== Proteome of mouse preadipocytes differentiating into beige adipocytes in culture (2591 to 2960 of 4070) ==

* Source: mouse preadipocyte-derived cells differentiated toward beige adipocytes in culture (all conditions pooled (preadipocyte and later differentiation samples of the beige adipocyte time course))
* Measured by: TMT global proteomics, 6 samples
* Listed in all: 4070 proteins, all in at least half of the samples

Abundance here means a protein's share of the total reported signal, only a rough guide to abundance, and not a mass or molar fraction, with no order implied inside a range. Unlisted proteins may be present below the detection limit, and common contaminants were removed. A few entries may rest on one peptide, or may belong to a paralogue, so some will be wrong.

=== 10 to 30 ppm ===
* A0A0A0U6W1 – Envelope protein
* Aasdhppt – L-aminoadipate-semialdehyde dehydrogenase-phosphopantetheinyl transferase
* Abhd14b – Putative protein-lysine deacylase ABHD14B
* Abitram – Protein Abitram
* Acad8 – Isobutyryl-CoA dehydrogenase, mitochondrial
* Acap2 – Arf-GAP with coiled-coil, ANK repeat and PH domain-containing protein 2
* Acot10 – Acyl-coenzyme A thioesterase 10, mitochondrial
* Adam15 – Disintegrin and metalloproteinase domain-containing protein 15
* Adipoq – Adiponectin
* Afg3l1 – Mitochondrial inner membrane m-AAA protease component AFG3L1
* Afg3l2 – Mitochondrial inner membrane m-AAA protease component AFG3L2
* Agfg1 – Arf-GAP domain and FG repeat-containing protein 1
* Agpat1 – 1-acyl-sn-glycerol-3-phosphate acyltransferase alpha
* Ahnak2 – AHNAK nucleoprotein 2
* Alg5 – Dolichyl-phosphate beta-glucosyltransferase
* Anp32b – Acidic leucine-rich nuclear phosphoprotein 32 family member B
* App – Amyloid-beta precursor protein
* Arglu1 – Arginine and glutamate-rich protein 1
* Arhgef10 – Rho guanine nucleotide exchange factor 10
* Arid1b – AT-rich interactive domain-containing protein 1B
* Arih2 – E3 ubiquitin-protein ligase ARIH2
* Arpc2 – Actin-related protein 2/3 complex subunit 2
* Asl – Argininosuccinate lyase
* Atat1 – Alpha-tubulin N-acetyltransferase 1
* Atp5mf – ATP synthase F(0) complex subunit f, mitochondrial
* Atp6v1h – V-type proton ATPase subunit H
* Aup1 – Lipid droplet-regulating VLDL assembly factor AUP1
* B1ARW8 – Uncharacterized protein C1orf122 homolog
* Baz2a – Bromodomain adjacent to zinc finger domain protein 2A
* Bbip1 – BBSome interacting protein 1
* Bbln – Bublin coiled-coil protein
* Bcas2 – Pre-mRNA-splicing factor SPF27
* Bmp1 – Bone morphogenetic protein 1
* Bptf – Bromodomain PHD finger transcription factor
* Braf – Serine/threonine-protein kinase B-raf
* Brd9 – Bromodomain-containing protein 9
* Brms1l – Breast cancer metastasis-suppressor 1-like protein
* Bsg – Basigin
* C1d – Nuclear nucleic acid-binding protein C1D
* Cad – Multifunctional protein CAD
* Camsap2 – Calmodulin-regulated spectrin-associated protein 2
* Caskin2 – Caskin-2
* Ccdc22 – Coiled-coil domain-containing protein 22
* Ccdc6 – Coiled-coil domain-containing protein 6
* Ccdc9 – Coiled-coil domain-containing protein 9
* Ccnb1 – G2/mitotic-specific cyclin-B1
* Cd1d1 – Antigen-presenting glycoprotein CD1d1
* Cd320 – CD320 antigen
* Cdk16 – Cyclin-dependent kinase 16
* Cdkn1c – Cyclin-dependent kinase inhibitor 1C
* Cep85 – Centrosomal protein of 85 kDa
* Ces1d – Carboxylesterase 1D
* Cetn3 – Centrin-3
* Chaf1a – Chromatin assembly factor 1 subunit A
* Chd2 – Chromodomain-helicase-DNA-binding protein 2
* Chd8 – Chromodomain-helicase-DNA-binding protein 8
* Ciao2b – Cytosolic iron-sulfur assembly component 2B
* Cmc1 – COX assembly mitochondrial protein homolog
* Cnnm3 – Metal transporter CNNM3
* COA4 – Cytochrome c oxidase assembly factor 4 homolog, mitochondrial
* Col18a1 – Collagen alpha-1(XVIII) chain
* Col4a1 – Collagen alpha-1(IV) chain
* Colec12 – Collectin-12
* Commd4 – COMM domain-containing protein 4
* Creb1 – Cyclic AMP-responsive element-binding protein 1
* Crip1 – Cysteine-rich protein 1
* Cstf2t – Cleavage stimulation factor subunit 2 tau variant
* Ctif – CBP80/20-dependent translation initiation factor
* Ctu2 – Cytoplasmic tRNA 2-thiolation protein 2
* Cul3 – Cullin-3
* Cx3cl1 – Fractalkine
* Cyp51a1 – Lanosterol 14-alpha demethylase
* Dab2ip – Disabled homolog 2-interacting protein
* Daxx – Death domain-associated protein 6
* Dazap2 – DAZ-associated protein 2
* Dclk1 – Serine/threonine-protein kinase DCLK1
* Ddx20 – Probable ATP-dependent RNA helicase DDX20
* Denr – Density-regulated protein
* Dhx30 – ATP-dependent RNA helicase DHX30
* Dnaja1 – DnaJ homolog subfamily A member 1
* Dpf2 – Zinc finger protein ubi-d4
* DSCC1 – Sister chromatid cohesion protein DCC1
* Dtd2 – D-aminoacyl-tRNA deacylase 2
* Eef1akmt1 – EEF1A lysine methyltransferase 1
* Egfl6 – Epidermal growth factor-like protein 6
* Eif3f – Eukaryotic translation initiation factor 3 subunit F
* Eif4e – Eukaryotic translation initiation factor 4E
* Eif4ebp1 – Eukaryotic translation initiation factor 4E-binding protein 1
* Eif5b – Uncharacterized protein
* Eif6 – Eukaryotic translation initiation factor 6
* Elp5 – Elongator complex protein 5
* Emc9 – ER membrane protein complex subunit 9
* Enah – Protein enabled homolog
* Espnl – Espin-like protein
* Fam114a2 – Protein FAM114A2
* Fam117b – Protein FAM117B
* Fam76a – Protein FAM76A
* Farsa – Phenylalanine--tRNA ligase alpha subunit
* Fbln1 – Fibulin-1
* Fgf21 – Fibroblast growth factor 21
* Filip1l – Filamin A-interacting protein 1-like
* Fkbp3 – Peptidyl-prolyl cis-trans isomerase FKBP3
* Fndc3b – Fibronectin type III domain-containing protein 3B
* Frmd8 – FERM domain-containing protein 8
* Fryl – FRY like transcription coactivator
* Fyco1 – FYVE and coiled-coil domain-containing protein 1
* Gcat – 2-amino-3-ketobutyrate coenzyme A ligase, mitochondrial
* Gcc2 – GRIP and coiled-coil domain-containing protein 2
* Gdf15 – Growth/differentiation factor 15
* Gfpt1 – Glutamine--fructose-6-phosphate aminotransferase [isomerizing] 1
* Gga2 – ADP-ribosylation factor-binding protein GGA2
* Ghr – Growth hormone receptor
* Gnb2 – Guanine nucleotide-binding protein G(I)/G(S)/G(T) subunit beta-2
* Gosr2 – Golgi SNAP receptor complex member 2
* Grwd1 – Glutamate-rich WD repeat-containing protein 1
* Gstt3 – Glutathione S-transferase theta-3
* Hccs – Holocytochrome c-type synthase
* Hdac1 – Histone deacetylase 1
* Hdac4 – Histone deacetylase 4
* Hdgfl2 – Hepatoma-derived growth factor-related protein 2
* Hectd3 – E3 ubiquitin-protein ligase HECTD3
* Herc4 – Probable E3 ubiquitin-protein ligase HERC4
* Hjurp – Holliday junction recognition protein
* Hnrnpll – Heterogeneous nuclear ribonucleoprotein L-like
* Hsd17b4 – Peroxisomal multifunctional enzyme type 2
* Hspa4l – Heat shock 70 kDa protein 4L
* Hspb1 – Heat shock protein beta-1
* Hspb6 – Heat shock protein beta-6
* Htt – Huntingtin
* Iftap – Intraflagellar transport-associated protein
* Inpp5f – Phosphatidylinositide phosphatase SAC2
* Ints3 – Integrator complex subunit 3
* Irak4 – Interleukin-1 receptor-associated kinase 4
* Itga3 – Integrin alpha-3
* Itpkb – Kinase
* Jcad – Junctional cadherin 5-associated protein
* Kat6b – histone acetyltransferase
* Kdm5c – Lysine-specific demethylase 5C
* Kiaa0319l – Dyslexia-associated protein KIAA0319-like protein
* Klc2 – Kinesin light chain
* Kxd1 – KxDL motif-containing protein 1
* Lamtor4 – Ragulator complex protein LAMTOR4
* Larp7 – La-related protein 7
* Lcor – Ligand dependent nuclear receptor corepressor
* Leng1 – Leukocyte receptor cluster member 1 homolog
* Lims2 – LIM and senescent cell antigen-like-containing domain protein 2
* Lmo7 – LIM domain only 7
* Lrrc1 – Leucine-rich repeat-containing protein 1
* Lsm14b – Protein LSM14 homolog B
* Lyrm4 – LYR motif-containing protein 4
* Macroh2a1 – Core histone macro-H2A.1
* Mad2l1bp – MAD2L1-binding protein
* Manf – Mesencephalic astrocyte-derived neurotrophic factor
* Mapkapk2 – MAP kinase-activated protein kinase 2
* Mbd1 – Methyl-CpG-binding domain protein 1
* Mbd2 – Methyl-CpG-binding domain protein 2
* Mbnl3 – Muscleblind-like protein 3
* Mepce – 7SK snRNA methylphosphate capping enzyme
* Metap1d – Methionine aminopeptidase 1D, mitochondrial
* Mettl1 – tRNA (guanine-N(7)-)-methyltransferase
* Mgst1 – Microsomal glutathione S-transferase 1
* Mical1 – [F-actin]-monooxygenase MICAL1
* Mical3 – [F-actin]-monooxygenase MICAL3
* Mief1 – Mitochondrial dynamics protein MID51
* Mitf – Microphthalmia-associated transcription factor
* Mknk1 – MAP kinase-interacting serine/threonine-protein kinase 1
* Mkrn2 – E3 ubiquitin-protein ligase makorin-2
* Mlst8 – Target of rapamycin complex subunit LST8
* Morf4l1 – Mortality factor 4-like protein 1
* Morf4l2 – Mortality factor 4-like protein 2
* Mpp7 – MAGUK p55 subfamily member 7
* Mrm3 – rRNA methyltransferase 3, mitochondrial
* Mrpl2 – Large ribosomal subunit protein uL2m
* Mrpl24 – Large ribosomal subunit protein uL24m
* Mrpl3 – Large ribosomal subunit protein uL3m
* Mrpl38 – Large ribosomal subunit protein mL38
* Mrpl40 – Large ribosomal subunit protein mL40
* Mrpl41 – Large ribosomal subunit protein mL41
* Mrpl48 – Large ribosomal subunit protein mL48
* Mrpl50 – Large ribosomal subunit protein mL50
* Mrpl55 – Large ribosomal subunit protein mL55
* Mrps2 – Small ribosomal subunit protein uS2m
* Mrps23 – Small ribosomal subunit protein mS23
* Mrps27 – Small ribosomal subunit protein mS27
* Mrps7 – Small ribosomal subunit protein uS7m
* Msh2 – DNA mismatch repair protein Msh2
* Msrb2 – Methionine-R-sulfoxide reductase B2, mitochondrial
* Mtco2 – Cytochrome c oxidase subunit 2
* Myo1b – Unconventional myosin-Ib
* Myo6 – Unconventional myosin-VI
* Myo9a – Unconventional myosin-IXa
* Myo9b – Unconventional myosin-IXb
* Naa38 – N-alpha-acetyltransferase 38, NatC auxiliary subunit
* Nab1 – NGFI-A-binding protein 1
* Nacc2 – Nucleus accumbens-associated protein 2
* Nadk – NAD kinase
* Nae1 – NEDD8-activating enzyme E1 regulatory subunit
* Nagpa – N-acetylglucosamine-1-phosphodiester alpha-N-acetylglucosaminidase
* Ndufc2 – NADH dehydrogenase [ubiquinone] 1 subunit C2
* Nedd9 – Enhancer of filamentation 1
* Nek7 – Serine/threonine-protein kinase Nek7
* Nfatc4 – Nuclear factor of activated T-cells, cytoplasmic 4
* Nfrkb – Nuclear factor related to kappa-B-binding protein
* Nfxl1 – Nuclear transcription factor, X-box binding-like 1
* Nid2 – Nidogen-2
* Nisch – Nischarin
* Nle1 – Notchless protein homolog 1
* Nop16 – Nucleolar protein 16
* Nos1 – Nitric oxide synthase 1
* Nrbf2 – Nuclear receptor-binding factor 2
* Nrdc – Nardilysin
* Nrde2 – Nuclear exosome regulator NRDE2
* Nsf – Vesicle-fusing ATPase
* Ntpcr – Cancer-related nucleoside-triphosphatase homolog
* Nudcd2 – NudC domain-containing protein 2
* Ogfod3 – 2-oxoglutarate and iron-dependent oxygenase domain-containing protein 3
* Os9 – Protein OS-9
* Pabpn1 – Polyadenylate-binding protein 2
* Pacsin2 – Protein kinase C and casein kinase substrate in neurons protein 2
* Pafah1b3 – Platelet-activating factor acetylhydrolase IB subunit alpha1
* Pals1 – Protein PALS1
* Pde4a – 3',5'-cyclic-AMP phosphodiesterase 4A
* Pdk3 – [Pyruvate dehydrogenase (acetyl-transferring)] kinase isozyme 3, mitochondrial
* Pdpk1 – 3-phosphoinositide-dependent protein kinase 1
* Pdss1 – All trans-polyprenyl-diphosphate synthase PDSS1
* Peak1 – Inactive tyrosine-protein kinase PEAK1
* Pef1 – Peflin
* Pelp1 – Proline-, glutamic acid- and leucine-rich protein 1
* Pex13 – Peroxisomal membrane protein PEX13
* Pimreg – Protein PIMREG
* Pitpnb – Phosphatidylinositol transfer protein beta isoform
* Pkig – cAMP-dependent protein kinase inhibitor gamma
* Pla2g6 – 85/88 kDa calcium-independent phospholipase A2
* Plcd1 – 1-phosphatidylinositol 4,5-bisphosphate phosphodiesterase delta-1
* Plekhf2 – Pleckstrin homology domain-containing family F member 2
* Pmm2 – Phosphomannomutase 2
* Pola2 – DNA polymerase alpha subunit B
* Polr1c – DNA-directed RNA polymerases I and III subunit RPAC1
* Polr2i – DNA-directed RNA polymerase II subunit RPB9
* Pomp – Proteasome maturation protein
* Ppp1r12b – Protein phosphatase 1 regulatory subunit 12B
* Ppp1r21 – Protein phosphatase 1 regulatory subunit 21
* Preb – Guanine nucleotide-exchange factor SEC12
* Prpf40a – Pre-mRNA-processing factor 40 homolog A
* Psmb1 – Proteasome subunit beta type-1
* Psmb4 – Proteasome subunit beta type-4
* Psmb9 – Proteasome subunit beta type-9
* Psmd10 – 26S proteasome non-ATPase regulatory subunit 10
* Ptgs1 – Prostaglandin G/H synthase 1
* Ptpn14 – Tyrosine-protein phosphatase non-receptor type 14
* Pum2 – Pumilio homolog 2
* Pura – Transcriptional activator protein Pur-alpha
* Pycr2 – Pyrroline-5-carboxylate reductase 2
* Pygo2 – Pygopus 2
* Q8VCE4 – Uncharacterized protein C9orf40 homolog
* Q9DAY5 – UPF0669 protein C6orf120 homolog
* Rab31 – Ras-related protein Rab-31
* Rab34 – RAB34, member RAS oncogene family
* Rab5c – Ras-related protein Rab-5C
* Rab7a – Ras-related protein Rab-7a
* Rad51c – DNA repair protein RAD51 homolog 3
* Rai1 – Retinoic acid-induced protein 1
* Rbbp5 – Retinoblastoma-binding protein 5
* Rbck1 – RanBP-type and C3HC4-type zinc finger-containing protein 1
* Rbfox2 – RNA binding protein fox-1 homolog 2
* Rbm12 – RNA-binding protein 12
* Rbm15b – Putative RNA-binding protein 15B
* Rbm28 – RNA-binding protein 28
* Rcc1 – Regulator of chromosome condensation
* Rfc3 – Replication factor C subunit 3
* Rfk – Riboflavin kinase
* Rin1 – Ras and Rab interactor 1
* Riok2 – Serine/threonine-protein kinase RIO2
* Riok3 – Serine/threonine-protein kinase RIO3
* Rnf214 – RING finger protein 214
* Rpa2 – Replication protein A 32 kDa subunit
* Rpl12 – Large ribosomal subunit protein uL11
* Rps19bp1 – Active regulator of SIRT1
* Rreb1 – Ras-responsive element-binding protein 1
* Rrp9 – U3 small nucleolar RNA-interacting protein 2
* Rsl1d1 – Ribosomal L1 domain-containing protein 1
* Rtp4 – Receptor-transporting protein 4
* Samm50 – Sorting and assembly machinery component 50 homolog
* Scyl2 – SCY1-like protein 2
* Sdhaf4 – Succinate dehydrogenase assembly factor 4, mitochondrial
* Sec62 – Translocation protein SEC62
* Septin10 – Septin-10
* Setd6 – N-lysine methyltransferase SETD6
* Sf3a2 – Splicing factor 3a, subunit 2
* Sh3bgrl3 – SH3 domain-binding glutamic acid-rich-like protein 3
* Sh3glb2 – Endophilin-B2
* Sirt1 – NAD-dependent protein deacetylase sirtuin-1
* Slc25a3 – Solute carrier family 25 member 3
* Slc25a46 – Mitochondrial outer membrane protein SLC25A46
* Smarcb1 – SWI/SNF-related matrix-associated actin-dependent regulator of chromatin subfamily B member 1
* Smg6 – Telomerase-binding protein EST1A
* Snrnp27 – U4/U6.U5 small nuclear ribonucleoprotein 27 kDa protein
* Snrpa1 – U2 small nuclear ribonucleoprotein A'
* Snta1 – Alpha-1-syntrophin
* Snx1 – Sorting nexin-1
* Snx5 – Sorting nexin-5
* Sod3 – Extracellular superoxide dismutase [Cu-Zn]
* Sox5 – Transcription factor SOX-5
* Srcap – Snf2-related CREBBP activator protein
* Srfbp1 – Serum response factor-binding protein 1
* Srp9 – Signal recognition particle 9 kDa protein
* Stbd1 – Starch-binding domain-containing protein 1
* Stim2 – Stromal interaction molecule 2
* Stk38 – Serine/threonine-protein kinase 38
* Supt4h1a – Transcription elongation factor SPT4-A
* Syne1 – Nesprin-1
* Tacc1 – Transforming acidic coiled-coil-containing protein 1
* Taf12 – Transcription initiation factor TFIID subunit 12
* Taf6l – TAF6-like RNA polymerase II p300/CBP-associated factor-associated factor 65 kDa subunit 6L
* Tagln – Transgelin
* Tbx15 – T-box transcription factor TBX15
* Tcerg1 – Transcription elongation regulator 1
* Tcf12 – Transcription factor 12
* Tcf19 – Transcription factor 19-like protein
* Tcf20 – Transcription factor 20
* Tef – Thyrotroph embryonic factor
* Terf2ip – Telomeric repeat-binding factor 2-interacting protein 1
* Tfam – Transcription factor A, mitochondrial
* Thnsl2 – Threonine synthase-like 2
* Tle3 – Transducin-like enhancer protein 3
* Tmco1 – Calcium load-activated calcium channel
* Tmem120a – Transmembrane protein 120A
* Tmem30a – Cell cycle control protein 50A
* Tmem41b – Transmembrane protein 41B
* Tmem63a – Mechanosensitive cation channel TMEM63A
* Tmlhe – Trimethyllysine dioxygenase, mitochondrial
* Tmx2 – Thioredoxin-related transmembrane protein 2
* Tp53inp2 – Tumor protein p53-inducible nuclear protein 2
* Traf3ip2 – E3 ubiquitin ligase TRAF3IP2
* Ttc9c – Tetratricopeptide repeat protein 9C
* Ttyh2 – Protein tweety homolog 2
* Tulp3 – Tubby-related protein 3
* Twf2 – Twinfilin-2
* Txnl4a – Thioredoxin-like protein 4A
* Txnrd1 – Thioredoxin reductase 1, cytoplasmic
* Tysnd1 – Peroxisomal leader peptide-processing protease
* Uaca – Uveal autoantigen with coiled-coil domains and ankyrin repeats
* Ube2j2 – Ubiquitin-conjugating enzyme E2 J2
* Ube2k – Ubiquitin-conjugating enzyme E2 K
* Ube2t – Ubiquitin-conjugating enzyme E2 T
* Vac14 – Protein VAC14 homolog
* Vamp2 – Vesicle-associated membrane protein 2
* Vldlr – Very low-density lipoprotein receptor
* Vps13c – Intermembrane lipid transfer protein VPS13C
* Vps4b – Vacuolar protein sorting-associated protein 4B
* Vwa1 – von Willebrand factor A domain-containing protein 1
* Wbp4 – WW domain-binding protein 4
* Wdr13 – WD repeat-containing protein 13
* Wdr6 – tRNA (34-2'-O)-methyltransferase regulator WDR6
* Xylb – Xylulose kinase
* Zc3hc1 – Zinc finger C3HC-type protein 1
* Zcrb1 – Zinc finger CCHC-type and RNA-binding motif-containing protein 1
* Zfand5 – AN1-type zinc finger protein 5
* Zfp36l1 – mRNA decay activator protein ZFP36L1
* Zfp941 – Zinc finger protein 941
* Zhx3 – Zinc fingers and homeoboxes protein 3
* Zmym3 – Zinc finger MYM-type protein 3
* Zmynd8 – Zinc finger, MYND-type containing 8
* Znf367 – Zinc finger protein 367
* Znf503 – Zinc finger protein 503
* Znf511 – Zinc finger protein 511
* Znf703 – Zinc finger protein 703
* Znf830 – Zinc finger protein 830
* Zwilch – Protein zwilch homolog
* Zzef1 – Zinc finger ZZ-type and EF-hand domain-containing protein 1